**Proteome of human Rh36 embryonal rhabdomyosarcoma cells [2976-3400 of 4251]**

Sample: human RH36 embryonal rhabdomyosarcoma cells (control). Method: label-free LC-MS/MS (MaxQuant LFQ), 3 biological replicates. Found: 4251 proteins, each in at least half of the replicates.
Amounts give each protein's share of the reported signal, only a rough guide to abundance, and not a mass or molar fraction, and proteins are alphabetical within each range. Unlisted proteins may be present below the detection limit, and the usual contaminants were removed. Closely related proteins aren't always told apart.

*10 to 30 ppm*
  AP2-associated protein kinase 1 (AAK1) [Q2M2I8]
  Angio-associated migratory cell protein (AAMP) [Q13685]
  Lysophosphatidylserine lipase ABHD12 (ABHD12) [Q8N2K0]
  Cytoplasmic aconitate hydratase (ACO1) [P21399]
  Actin-related protein 10 (ACTR10) [Q9NZ32]
  Beta-centractin (ACTR1B) [P42025]
  Disintegrin and metalloproteinase domain-containing protein 17 (ADAM17) [P78536]
  Arf-GAP domain and FG repeat-containing protein 1 (AGFG1) [P52594]
  Protein argonaute-2 (AGO2) [Q9UKV8]
  1-acyl-sn-glycerol-3-phosphate acyltransferase alpha (AGPAT1) [Q99943]
  Adenylate kinase isoenzyme 5 (AK5) [Q9Y6K8]
  Dolichyl pyrophosphate Man9GlcNAc2 alpha-1,3-glucosyltransferase (ALG6) [Q9Y672]
  Alpha-1,2-mannosyltransferase ALG9 (ALG9) [Q9H6U8]
  AMP deaminase 2 (AMPD2) [Q01433]
  Anoctamin-6 (ANO6) [Q4KMQ2]
  AP-3 complex subunit sigma-1 (AP3S1) [Q92572]
  Activating signal cointegrator 1 complex subunit 3 (ASCC3) [Q8N3C0]
  Renin receptor (ATP6AP2) [O75787]
  V-type proton ATPase subunit D (ATP6V1D) [Q9Y5K8]
  Aurora kinase A (AURKA) [O14965]
  Beta-1,4-galactosyltransferase 5 (B4GALT5) [O43286]
  BRISC and BRCA1-A complex member 1 (BABAM1) [Q9NWV8]
  Bromodomain adjacent to zinc finger domain protein 2A (BAZ2A) [Q9UIF9]
  Protein bicaudal D homolog 2 (BICD2) [Q8TD16]
  Baculoviral IAP repeat-containing protein 5 (BIRC5) [O15392]
  Biliverdin reductase A (BLVRA) [P53004]
  Serine hydrolase BPHL (BPHL) [Q86WA6]
  Nucleosome-remodeling factor subunit BPTF (BPTF) [Q12830]
  Calcium/calmodulin-dependent protein kinase type II subunit gamma (CAMK2G) [Q13555]
  Cysteine--tRNA ligase, cytoplasmic (CARS1) [P49589]
  Calpastatin (CAST) [P20810]
  Core-binding factor subunit beta (CBFB) [Q13951]
  Chromobox protein homolog 2 (CBX2) [Q14781]
  Coiled-coil domain-containing protein 127 (CCDC127) [Q96BQ5]
  Coiled-coil domain-containing protein 7 (CCDC7) [Q96M83]
  Girdin (CCDC88A) [Q3V6T2]
  Cyclin-T1 (CCNT1) [O60563]
  CD276 antigen (CD276) [Q5ZPR3]
  Translation initiation factor eIF2 assembly protein (CDC123) [O75794]
  Protein CDV3 homolog (CDV3) [Q9UKY7]
  Cell surface hyaluronidase CEMIP2 (CEMIP2) [Q9UHN6]
  Centrosomal protein of 170 kDa (CEP170) [Q5SW79]
  Cilia- and flagella-associated protein 20 (CFAP20) [Q9Y6A4]
  Charged multivesicular body protein 1a (CHMP1A) [Q9HD42]
  Charged multivesicular body protein 5 (CHMP5) [Q9NZZ3]
  Charged multivesicular body protein 7 (CHMP7) [Q8WUX9]
  Probable cytosolic iron-sulfur protein assembly protein CIAO1 (CIAO1) [O76071]
  CDGSH iron-sulfur domain-containing protein 3, mitochondrial (CISD3) [P0C7P0]
  H(+)/Cl(-) exchange transporter 7 (CLCN7) [P51798]
  CAP-Gly domain-containing linker protein 1 (CLIP1) [P30622]
  COX assembly mitochondrial protein homolog (CMC1) [Q7Z7K0]
  Cytochrome c oxidase assembly factor 1 homolog (COA1) [Q9GZY4]
  COMM domain-containing protein 9 (COMMD9) [Q9P000]
  COP9 signalosome complex subunit 8 (COPS8) [Q99627]
  2-methoxy-6-polyprenyl-1,4-benzoquinol methylase, mitochondrial (COQ5) [Q5HYK3]
  Atypical kinase COQ8B, mitochondrial (COQ8B) [Q96D53]
  Adapter molecule crk (CRK) [P46108]
  Cancer/testis antigen family 45 member A3 (CT45A3/CT45A1/CT45A2) [Q8NHU0]
  Cathepsin Z (CTSZ) [Q9UBR2]
  CWF19-like protein 1 (CWF19L1) [Q69YN2]
  DDB1- and CUL4-associated factor 7 (DCAF7) [P61962]
  D-dopachrome decarboxylase (DDT/DDTL) [P30046]
  ATP-dependent RNA helicase DDX19A (DDX19A/DDX19B) [Q9NUU7]
  Probable ATP-dependent RNA helicase DDX20 (DDX20) [Q9UHI6]
  Derlin-2 (DERL2) [Q9GZP9]
  Deoxyguanosine kinase, mitochondrial (DGUOK) [Q16854]
  ATP-dependent DNA/RNA helicase DHX36 (DHX36) [Q9H2U1]
  DIS3-like exonuclease 2 (DIS3L2) [Q8IYB7]
  Distal membrane-arm assembly complex protein 2 (DMAC2) [Q9NW81]
  DnaJ homolog subfamily C member 5 (DNAJC5) [Q9H3Z4]
  Dipeptidyl peptidase 2 (DPP7) [Q9UHL4]
  Eukaryotic translation elongation factor 1 epsilon-1 (EEF1E1) [O43324]
  Translation initiation factor eIF2B subunit epsilon (EIF2B5) [Q13144]
  Eukaryotic translation initiation factor 3 subunit J (EIF3J) [O75822]
  Embigin (EMB) [Q6PCB8]
  Ephrin type-B receptor 4 (EPHB4) [P54760]
  Exosome complex component RRP43 (EXOSC8) [Q96B26]
  Exostosin-like 2 (EXTL2) [Q9UBQ6]
  Protein phosphatase EYA3 (EYA3) [Q99504]
  Histone-lysine N-methyltransferase EZH2 (EZH2) [Q15910]
  Glycosaminoglycan xylosylkinase (FAM20B) [O75063]
  Prolyl endopeptidase FAP (FAP) [Q12884]
  Fatty acyl-CoA reductase 2 (FAR2) [Q96K12]
  FERM, ARHGEF and pleckstrin domain-containing protein 2 (FARP2) [O94887]
  rRNA-processing protein FCF1 homolog (FCF1) [Q9Y324]
  Adrenodoxin, mitochondrial (FDX1) [P10109]
  FK506-binding protein 15 (FKBP15) [Q5T1M5]
  Ketosamine-3-kinase (FN3KRP) [Q9HA64]
  Protein furry homolog-like (FRYL) [O94915]
  UAP56-interacting factor (FYTTD1) [Q96QD9]
  GTPase-activating protein and VPS9 domain-containing protein 1 (GAPVD1) [Q14C86]
  Glutamyl-tRNA(Gln) amidotransferase subunit C, mitochondrial (GATC) [O43716]
  Gem-associated protein 4 (GEMIN4) [P57678]
  Glia maturation factor beta (GMFB) [P60983]
  Guanine nucleotide-binding protein G(I)/G(S)/G(O) subunit gamma-2 (GNG2) [P59768]
  Golgin subfamily A member 7 (GOLGA7) [Q7Z5G4]
  Aspartate aminotransferase, cytoplasmic (GOT1) [P17174]
  Growth factor receptor-bound protein 2 (GRB2) [P62993]
  Histone H3.3 (H3-3A) [P84243]
  Protein HEXIM1 (HEXIM1) [O94992]
  Hepatocyte growth factor-regulated tyrosine kinase substrate (HGS) [O14964]
  Interferon-induced transmembrane protein 1 (IFITM1/IFITM2/IFITM3) [P13164]
  Insulin-like growth factor-binding protein 2 (IGFBP2) [P18065]
  SOSS complex subunit C (INIP) [Q9NRY2]
  Integrator complex subunit 11 (INTS11) [Q5TA45]
  Integrator complex subunit 6 (INTS6) [Q9UL03]
  Importin-9 (IPO9) [Q96P70]
  Iron-sulfur cluster assembly 1 homolog, mitochondrial (ISCA1) [Q9BUE6]
  Integrin alpha-2 (ITGA2) [P17301]
  Integrin alpha-4 (ITGA4) [P13612]
  Integrin beta-3 (ITGB3) [P05106]
  Kinase D-interacting substrate of 220 kDa (KIDINS220) [Q9ULH0]
  Kinesin-like protein KIF2C (KIF2C) [Q99661]
  Importin subunit alpha-4 (KPNA3) [O00505]
  Laminin subunit alpha-2 (LAMA2) [P24043]
  Laminin subunit alpha-5 (LAMA5) [O15230]
  Lysophospholipid acyltransferase 5 (LPCAT3) [Q6P1A2]
  Volume-regulated anion channel subunit LRRC8A (LRRC8A) [Q8IWT6]
  Large subunit GTPase 1 homolog (LSG1) [Q9H089]
  Protein LSM14 homolog B (LSM14B) [Q9BX40]
  Melanoma-associated antigen D1 (MAGED1) [Q9Y5V3]
  Dual specificity mitogen-activated protein kinase kinase 2 (MAP2K2) [P36507]
  Myc-associated zinc finger protein (MAZ) [P56270]
  Methyl-CpG-binding domain protein 1 (MBD1) [Q9UIS9]
  Multiple coagulation factor deficiency protein 2 (MCFD2) [Q8NI22]
  Mediator of RNA polymerase II transcription subunit 12 (MED12) [Q93074]
  Mediator of RNA polymerase II transcription subunit 15 (MED15) [Q96RN5]
  Mediator of RNA polymerase II transcription subunit 20 (MED20) [Q9H944]
  Mediator of RNA polymerase II transcription subunit 22 (MED22) [Q15528]
  Mediator of RNA polymerase II transcription subunit 23 (MED23) [Q9ULK4]
  12S rRNA N(4)-cytidine methyltransferase METTL15 (METTL15) [A6NJ78]
  Lactadherin (MFGE8) [Q08431]
  Mitofusin-1 (MFN1) [Q8IWA4]
  Major facilitator superfamily domain-containing protein 10 (MFSD10) [Q14728]
  Mortality factor 4-like protein 1 (MORF4L1) [Q9UBU8]
  Mortality factor 4-like protein 2 (MORF4L2) [Q15014]
  Motile sperm domain-containing protein 2 (MOSPD2) [Q8NHP6]
  Large ribosomal subunit protein uL10m (MRPL10) [Q7Z7H8]
  Large ribosomal subunit protein bL32m (MRPL32) [Q9BYC8]
  Large ribosomal subunit protein mL52 (MRPL52) [Q86TS9]
  Mitochondrial ribosome-associated GTPase 1 (MTG1) [Q9BT17]
  Myosin regulatory light chain 11 (MYL11) [Q96A32]
  Myoblast determination protein 1 (MYOD1) [P15172]
  N-acetyl-D-glucosamine kinase (NAGK) [Q9UJ70]
  NADH dehydrogenase [ubiquinone] 1 beta subcomplex subunit 3 (NDUFB3) [O43676]
  Negative elongation factor A (NELFA) [Q9H3P2]
  Negative elongation factor E (NELFE) [P18615]
  Nitric oxide-associated protein 1 (NOA1) [Q8NC60]
  Nucleolar MIF4G domain-containing protein 1 (NOM1) [Q5C9Z4]
  Non-structural maintenance of chromosomes element 1 homolog (NSMCE1) [Q8WV22]
  Nuclear speckle splicing regulatory protein 1 (NSRP1) [Q9H0G5]
  Cytosolic purine 5'-nucleotidase (NT5C2) [P49902]
  Cancer-related nucleoside-triphosphatase (NTPCR) [Q9BSD7]
  Oxidized purine nucleoside triphosphate hydrolase (NUDT1) [P36639]
  Nucleolar and spindle-associated protein 1 (NUSAP1) [Q9BXS6]
  Protein odr-4 homolog (ODR4) [Q5SWX8]
  Oxysterol-binding protein 1 (OSBP) [P22059]
  Polyadenylate-binding protein-interacting protein 1 (PAIP1) [Q9H074]
  p21-activated protein kinase-interacting protein 1 (PAK1IP1) [Q9NWT1]
  Palladin (PALLD) [Q8WX93]
  Peptidyl-glycine alpha-amidating monooxygenase (PAM) [P19021]
  Pannexin-1 (PANX1) [Q96RD7]
  Presenilin-associated rhomboid-like protein, mitochondrial (PARL) [Q9H300]
  Protein PBDC1 (PBDC1) [Q9BVG4]
  Retinal rod rhodopsin-sensitive cGMP 3',5'-cyclic phosphodiesterase subunit delta (PDE6D) [O43924]
  Astrocytic phosphoprotein PEA-15 (PEA15) [Q15121]
  Protein pelota homolog (PELO) [Q9BRX2]
  6-phosphogluconolactonase (PGLS) [O95336]
  Pleckstrin homology-like domain family B member 2 (PHLDB2) [Q86SQ0]
  Pituitary homeobox 3 (PITX3) [O75364]
  Plastin-1 (PLS1) [Q14651]
  Calcium-independent phospholipase A2-gamma (PNPLA8) [Q9NP80]
  DNA polymerase delta catalytic subunit (POLD1) [P28340]
  DNA-directed RNA polymerase I subunit RPA34 (POLR1G) [O15446]
  Nuclear envelope pore membrane protein POM 121C (POM121C/POM121) [A8CG34]
  Amidophosphoribosyltransferase (PPAT) [Q06203]
  Serine/threonine-protein phosphatase 2A 56 kDa regulatory subunit gamma isoform (PPP2R5C) [Q13362]
  Serine/threonine-protein kinase PRP4 homolog (PRP4K) [Q13523]
  Receptor-type tyrosine-protein phosphatase F (PTPRF) [P10586]
  Peptidyl-tRNA hydrolase (PTRH1) [Q86Y79]
  Putative peptidyl-tRNA hydrolase PTRHD1 (PTRHD1) [Q6GMV3]
  Pituitary tumor-transforming gene 1 protein-interacting protein (PTTG1IP) [P53801]
  Ras-related protein Rab-9A (RAB9A) [P51151]
  Ras-related protein Rap-2c (RAP2C) [Q9Y3L5]
  E3 ubiquitin-protein ligase RBBP6 (RBBP6) [Q7Z6E9]
  Probable RNA-binding protein 19 (RBM19) [Q9Y4C8]
  RNA-binding protein 24 (RBM24) [Q9BX46]
  RCC1-like G exchanging factor-like protein (RCC1L) [Q96I51]
  Receptor expression-enhancing protein 1 (REEP1) [Q9H902]
  Receptor expression-enhancing protein 4 (REEP4) [Q9H6H4]
  RNA exonuclease 4 (REXO4) [Q9GZR2]
  E3 ubiquitin-protein ligase RNF170 (RNF170) [Q96K19]
  Ribosomal protein uL24-like (RPL26L1) [Q9UNX3]
  Ribonuclease P protein subunit p30 (RPP30) [P78346]
  Ras-related GTP-binding protein A (RRAGA/RRAGB) [Q7L523]
  Ribonucleoside-diphosphate reductase large subunit (RRM1) [P23921]
  Probable ribosome biogenesis protein RLP24 (RSL24D1) [Q9UHA3]
  RNA polymerase-associated protein RTF1 homolog (RTF1) [Q92541]
  Store-operated calcium entry-associated regulatory factor (SARAF) [Q96BY9]
  Stearoyl-CoA desaturase (SCD) [O00767]
  Epimerase family protein SDR39U1 (SDR39U1) [Q9NRG7]
  Semaphorin-4C (SEMA4C) [Q9C0C4]
  Sentrin-specific protease 1 (SENP1) [Q9P0U3]
  Serine incorporator 1 (SERINC1) [Q9NRX5]
  Actin-histidine N-methyltransferase (SETD3) [Q86TU7]
  Solute carrier family 12 member 9 (SLC12A9) [Q9BXP2]
  Mitochondrial ornithine transporter 1 (SLC25A15) [Q9Y619]
  Long-chain fatty acid transport protein 1 (SLC27A1) [Q6PCB7]
  Solute carrier family 2, facilitated glucose transporter member 3 (SLC2A3/SLC2A14) [P11169]
  Solute carrier family 35 member F6 (SLC35F6) [Q8N357]
  Sodium-coupled neutral amino acid symporter 1 (SLC38A1) [Q9H2H9]
  High affinity cationic amino acid transporter 1 (SLC7A1) [P30825]
  Mothers against decapentaplegic homolog 2 (SMAD2) [Q15796]
  SWI/SNF-related matrix-associated actin-dependent regulator of chromatin subfamily A member 2 (SMARCA2) [P51531]
  SWI/SNF-related matrix-associated actin-dependent regulator of chromatin subfamily D member 2 (SMARCD2) [Q92925]
  Sorting nexin-12 (SNX12) [Q9UMY4]
  Sorting nexin-2 (SNX2) [O60749]
  VPS10 domain-containing receptor SorCS2 (SORCS2) [Q96PQ0]
  Spindlin-1 (SPIN1) [Q9Y657]
  Signal peptide peptidase-like 2A (SPPL2A) [Q8TCT8]
  Sulfide:quinone oxidoreductase, mitochondrial (SQOR) [Q9Y6N5]
  Signal recognition particle 19 kDa protein (SRP19) [P09132]
  RNA polymerase II subunit A C-terminal domain phosphatase SSU72 (SSU72) [Q9NP77]
  Signal transducing adapter molecule 1 (STAM) [Q92783]
  Signal transducer and activator of transcription 3 (STAT3) [P40763]
  Serine/threonine-protein kinase 4 (STK4) [Q13043]
  Stomatin (STOM) [P27105]
  E3 ubiquitin-protein ligase CHIP (STUB1) [Q9UNE7]
  Transcription initiation factor TFIID subunit 9 (TAF9) [Q16594]
  Antigen peptide transporter 2 (TAP2) [Q03519]
  Transcriptional enhancer factor TEF-1 (TEAD1/TEAD3/TEAD2) [P28347]
  Transcription elongation factor, mitochondrial (TEFM) [Q96QE5]
  Tissue factor pathway inhibitor (TFPI) [P10646]
  Thimet oligopeptidase (THOP1) [P52888]
  Nucleolysin TIAR (TIAL1) [Q01085]
  Mitochondrial import inner membrane translocase subunit Tim29 (TIMM29) [Q9BSF4]
  Triokinase/FMN cyclase (TKFC) [Q3LXA3]
  Translation machinery-associated protein 16 (TMA16) [Q96EY4]
  Transmembrane emp24 domain-containing protein 3 (TMED3) [Q9Y3Q3]
  Transmembrane protein 192 (TMEM192) [Q8IY95]
  Transmembrane protein 222 (TMEM222) [Q9H0R3]
  Transmembrane protein 65 (TMEM65) [Q6PI78]
  Thymosin beta-15B (TMSB15B/TMSB15A) [P0CG35]
  Transportin-3 (TNPO3) [Q9Y5L0]
  Tensin-1 (TNS1) [Q9HBL0]
  Tensin-3 (TNS3) [Q68CZ2]
  Torsin-3A (TOR3A) [Q9H497]
  Tumor protein p53-inducible protein 11 (TP53I11) [O14683]
  Tripeptidyl-peptidase 2 (TPP2) [P29144]
  E3 ubiquitin-protein ligase TRIM32 (TRIM32) [Q13049]
  E3 ubiquitin-protein ligase TRIM33 (TRIM33) [Q9UPN9]
  Pachytene checkpoint protein 2 homolog (TRIP13) [Q15645]
  tRNA (guanine(26)-N(2))-dimethyltransferase (TRMT1) [Q9NXH9]
  Tetraspanin-31 (TSPAN31/TSPAN13) [Q12999]
  Tubulin gamma-1 chain (TUBG1/TUBG2) [P23258]
  Twisted gastrulation protein homolog 1 (TWSG1) [Q9GZX9]
  Ubiquitin-associated domain-containing protein 2 (UBAC2) [Q8NBM4]
  Ubiquitin-conjugating enzyme E2 variant 2 (UBE2V2) [Q15819]
  Ubiquitin-like domain-containing CTD phosphatase 1 (UBLCP1) [Q8WVY7]
  E3 ubiquitin-protein ligase UBR5 (UBR5) [O95071]
  Uridine-cytidine kinase 2 (UCK2) [Q9BZX2]
  Ceramide glucosyltransferase (UGCG) [Q16739]
  Ubiquinol-cytochrome c reductase complex assembly factor 6 (UQCC6) [Q69YU5]
  Ubiquitin carboxyl-terminal hydrolase 47 (USP47) [Q96K76]
  Vasodilator-stimulated phosphoprotein (VASP) [P50552]
  Transcription cofactor vestigial-like protein 2 (VGLL2) [Q8N8G2]
  Vacuolar protein sorting-associated protein 26A (VPS26A) [O75436]
  Vacuolar protein sorting-associated protein VTA1 homolog (VTA1) [Q9NP79]
  WW domain-containing adapter protein with coiled-coil (WAC) [Q9BTA9]
  Wings apart-like protein homolog (WAPL) [Q7Z5K2]
  Actin-binding protein WASF2 (WASF2) [Q9Y6W5]
  Protein Wnt-5a (WNT5A/WNT5B) [P41221]
  Protein YIPF4 (YIPF4) [Q9BSR8]
  Protein YIPF6 (YIPF6) [Q96EC8]
  YTH domain-containing family protein 3 (YTHDF3) [Q7Z739]
  Zinc finger CCHC domain-containing protein 3 (ZCCHC3) [Q9NUD5]
  Zinc finger protein OZF (ZNF146) [Q15072]
  Zinc finger protein 687 (ZNF687) [Q8N1G0]

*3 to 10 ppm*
  Activator of basal transcription 1 (ABT1) [Q9ULW3]
  Golgi resident protein GCP60 (ACBD3) [Q9H3P7]
  1-acyl-sn-glycerol-3-phosphate acyltransferase beta (AGPAT2) [O15120]
  AH receptor-interacting protein (AIP) [O00170]
  A-kinase anchor protein 17A (AKAP17A) [Q02040]
  Ankyrin repeat and KH domain-containing protein 1 (ANKHD1) [Q8IWZ3]
  DCC-interacting protein 13-alpha (APPL1) [Q9UKG1]
  Adenine phosphoribosyltransferase (APRT) [P07741]
  Arylsulfatase A (ARSA) [P15289]
  V-type proton ATPase subunit S1 (ATP6AP1) [Q15904]
  Bcl-2-like protein 1 (BCL2L1) [Q07817]
  Lys-63-specific deubiquitinase BRCC36 (BRCC3) [P46736]
  Bromodomain-containing protein 7 (BRD7) [Q9NPI1]
  UPF0449 protein C19orf25 (C19orf25) [Q9UFG5]
  UPF0669 protein C6orf120 (C6orf120) [Q7Z4R8]
  Sororin (CDCA5) [Q96FF9]
  Choline/ethanolaminephosphotransferase 1 (CEPT1) [Q9Y6K0]
  Chromatin accessibility complex protein 1 (CHRAC1) [Q9NRG0]
  Acetylcholine receptor subunit alpha (CHRNA1) [P02708]
  Protein CIP2A (CIP2A) [Q8TCG1]
  Methylosome subunit pICln (CLNS1A) [P54105]
  Clathrin heavy chain 2 (CLTCL1) [P53675]
  Atypical kinase COQ8A, mitochondrial (COQ8A) [Q8NI60]
  Dynactin subunit 4 (DCTN4) [Q9UJW0]
  Sphingolipid delta(4)-desaturase DES1 (DEGS1) [O15121]
  Dystrophin (DMD) [P11532]
  Dedicator of cytokinesis protein 1 (DOCK1) [Q14185]
  Enhancer of mRNA-decapping protein 3 (EDC3) [Q96F86]
  Elongation factor-like GTPase 1 (EFL1) [Q7Z2Z2]
  General transcription and DNA repair factor IIH helicase/translocase subunit XPB (ERCC3) [P19447]
  Eukaryotic peptide chain release factor subunit 1 (ETF1) [P62495]
  Exocyst complex component 8 (EXOC8) [Q8IYI6]
  Exostosin-2 (EXT2) [Q93063]
  Exostosin-like 3 (EXTL3) [O43909]
  Protein FAM210B, mitochondrial (FAM210B) [Q96KR6]
  Protein FAM50A (FAM50A) [Q14320]
  Fatty acyl-CoA reductase 1 (FAR1) [Q8WVX9]
  Formin-binding protein 4 (FNBP4) [Q8N3X1]
  Frizzled-2 (FZD2) [Q14332]
  N-acetylgalactosamine-6-sulfatase (GALNS) [P34059]
  Glycerophosphodiester phosphodiesterase 1 (GDE1) [Q9NZC3]
  Golgin subfamily A member 1 (GOLGA1) [Q92805]
  G patch domain-containing protein 8 (GPATCH8) [Q9UKJ3]
  Hepatoma-derived growth factor-related protein 3 (HDGFL3) [Q9Y3E1]
  Integrator complex subunit 2 (INTS2) [Q9H0H0]
  Isochorismatase domain-containing protein 1 (ISOC1) [Q96CN7]
  Protein ITPRID2 (ITPRID2) [P28290]
  La-related protein 4 (LARP4) [Q71RC2]
  Galectin-3-binding protein (LGALS3BP) [Q08380]
  Lysosomal acid lipase/cholesteryl ester hydrolase (LIPA) [P38571]
  Protein LLP homolog (LLPH) [Q9BRT6]
  Leucine-rich repeat-containing protein 17 (LRRC17) [Q8N6Y2]
  Microtubule-associated protein 1S (MAP1S) [Q66K74]
  Germinal-center associated nuclear protein (MCM3AP) [O60318]
  Mediator of RNA polymerase II transcription subunit 30 (MED30) [Q96HR3]
  7SK snRNA methylphosphate capping enzyme (MEPCE) [Q7L2J0]
  Myeloid leukemia factor 2 (MLF2) [Q15773]
  Large ribosomal subunit protein mL54 (MRPL54) [Q6P161]
  Small ribosomal subunit protein uS10m (MRPS10) [P82664]
  Myosin regulatory light polypeptide 9 (MYL9) [P24844]
  NEDD8-activating enzyme E1 regulatory subunit (NAE1) [Q13564]
  Probable N-acetyltransferase 14 (NAT14) [Q8WUY8]
  Protein NDRG3 (NDRG3) [Q9UGV2]
  Serine/threonine-protein kinase Nek9 (NEK9) [Q8TD19]
  Nuclear factor related to kappa-B-binding protein (NFRKB) [Q6P4R8]
  Nuclear transcription factor Y subunit gamma (NFYC) [Q13952]
  Tumor necrosis factor receptor superfamily member 16 (NGFR) [P08138]
  Deaminated glutathione amidase (NIT1) [Q86X76]
  Neurogenic locus notch homolog protein 1 (NOTCH1) [P46531]
  Opioid growth factor receptor (OGFR) [Q9NZT2]
  ORM1-like protein 2 (ORMDL2) [Q53FV1]
  Protein mono-ADP-ribosyltransferase PARP4 (PARP4) [Q9UKK3]
  Pre-mRNA cleavage complex 2 protein Pcf11 (PCF11) [O94913]
  Type 1 phosphatidylinositol 4,5-bisphosphate 4-phosphatase (PIP4P1) [Q86T03]
  Serine/threonine-protein kinase N1 (PKN1) [Q16512]
  DNA-directed RNA polymerase II subunit RPB4 (POLR2D) [O15514]
  DNA-directed RNA polymerase, mitochondrial (POLRMT) [O00411]
  Peptidyl-prolyl cis-trans isomerase C (PPIC) [P45877]
  Phosphoribosyl pyrophosphate synthase-associated protein 2 (PRPSAP2) [O60256]
  Prostaglandin reductase 3 (PTGR3) [Q8N4Q0]
  Focal adhesion kinase 1 (PTK2) [Q05397]
  Tyrosine-protein phosphatase non-receptor type 11 (PTPN11) [Q06124]
  Peroxisomal membrane protein 2 (PXMP2) [Q9NR77]
  Pyrroline-5-carboxylate reductase 3 (PYCR3) [Q53H96]
  Queuosine 5'-phosphate N-glycosylase/hydrolase (QNG1) [Q5T6V5]
  Ras-related protein Rab-23 (RAB23) [Q9ULC3]
  Putative RNA-binding protein 15B (RBM15B) [Q8NDT2]
  RNA-binding protein 7 (RBM7) [Q9Y580]
  CAAX prenyl protease 2 (RCE1) [Q9Y256]
  Ribonuclease H2 subunit A (RNASEH2A) [O75792]
  Aminopeptidase B (RNPEP) [Q9H4A4]
  Replication termination factor 2 (RTF2) [Q9BY42]
  RUS family member 1 (RUSF1) [Q96GQ5]
  Retinoic acid receptor RXR-alpha (RXRA) [P19793]
  Protein S100-A4 (S100A4) [P26447]
  Sterile alpha motif domain-containing protein 1 (SAMD1) [Q6SPF0]
  Short coiled-coil protein (SCOC) [Q9UIL1]
  Syntenin-1 (SDCBP) [O00560]
  Succinate dehydrogenase assembly factor 3, mitochondrial (SDHAF3) [Q9NRP4]
  Glia-derived nexin (SERPINE2) [P07093]
  Histone-lysine N-methyltransferase SETDB1 (SETDB1) [Q15047]
  Sideroflexin-4 (SFXN4) [Q6P4A7]
  Solute carrier family 25 member 33 (SLC25A33) [Q9BSK2]
  Acetyl-coenzyme A transporter 1 (SLC33A1) [O00400]
  Sodium-dependent multivitamin transporter (SLC5A6) [Q9Y289]
  Survival motor neuron protein (SMN1) [Q16637]
  Synaptosomal-associated protein 29 (SNAP29) [O95721]
  Spermatogenesis-associated protein 20 (SPATA20) [Q8TB22]
  Sarcalumenin (SRL) [Q86TD4]
  STAM-binding protein (STAMBP) [O95630]
  Starch-binding domain-containing protein 1 (STBD1) [O95210]
  Stromal interaction molecule 2 (STIM2) [Q9P246]
  Serine/threonine-protein kinase 11-interacting protein (STK11IP) [Q8N1F8]
  STE20/SPS1-related proline-alanine-rich protein kinase (STK39) [Q9UEW8]
  SURP and G-patch domain-containing protein 1 (SUGP1) [Q8IWZ8]
  Synaptotagmin-like protein 2 (SYTL2) [Q9HCH5]
  Transcription initiation factor TFIID subunit 10 (TAF10) [Q12962]
  Protein TASOR 2 (TASOR2) [Q5VWN6]
  Deoxyribonuclease TATDN1 (TATDN1) [Q6P1N9]
  TBC1 domain family member 15 (TBC1D15) [Q8TC07]
  TRPM8 channel-associated factor 1 (TCAF1) [Q9Y4C2]
  Telomeric repeat-binding factor 2-interacting protein 1 (TERF2IP) [Q9NYB0]
  Thrombospondin-3 (THBS3) [P49746]
  Acyl-coenzyme A thioesterase THEM4 (THEM4) [Q5T1C6]
  Transducin-like enhancer protein 3 (TLE3) [Q04726]
  Transmembrane protein 120A (TMEM120A) [Q9BXJ8]
  Transmembrane protein 131 (TMEM131) [Q92545]
  Transmembrane protein 132A (TMEM132A) [Q24JP5]
  Transmembrane protein 14C (TMEM14C) [Q9P0S9]
  Thiol S-methyltransferase TMT1A (TMT1A) [Q9H8H3]
  Transmembrane and ubiquitin-like domain-containing protein 1 (TMUB1) [Q9BVT8]
  Toll-interacting protein (TOLLIP) [Q9H0E2]
  TraB domain-containing protein (TRABD) [Q9H4I3]
  tRNA (guanine(37)-N(1))-methyltransferase (TRMT5) [Q32P41]
  NEDD8-activating enzyme E1 catalytic subunit (UBA3) [Q8TBC4]
  Ubiquitin domain-containing protein UBFD1 (UBFD1) [O14562]
  Ubiquitin-like protein 5 (UBL5) [Q9BZL1]
  Ubiquinol-cytochrome c reductase complex assembly factor 2 (UQCC2) [Q9BRT2]
  Vesicle transport protein USE1 (USE1) [Q9NZ43]
  Vacuolar ATPase assembly protein VMA22 (VMA22) [Q96NT0]
  Vacuolar protein sorting-associated protein 4B (VPS4B) [O75351]
  Vesicle transport through interaction with t-SNAREs homolog 1B (VTI1B) [Q9UEU0]
  Tryptophan--tRNA ligase, mitochondrial (WARS2) [Q9UGM6]
  DNA repair protein XRCC4 (XRCC4) [Q13426]
  Zinc finger MYM-type protein 2 (ZMYM2) [Q9UBW7]
  Zinc finger protein 462 (ZNF462) [Q96JM2]
  E3 ubiquitin-protein ligase ZNF598 (ZNF598) [Q86UK7]